TG O-18:1_16:0_16:1

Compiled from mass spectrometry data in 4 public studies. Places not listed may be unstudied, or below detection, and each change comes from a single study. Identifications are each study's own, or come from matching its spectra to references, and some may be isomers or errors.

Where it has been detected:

- HEK293 cells (Homo sapiens) | 1 study
- MIA PaCa-2 cells (Homo sapiens) | 1 study
- liver (Mus musculus) | 1 study

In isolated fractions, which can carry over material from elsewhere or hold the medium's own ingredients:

- skeletal muscle, mitochondria (Mus musculus) | 1 study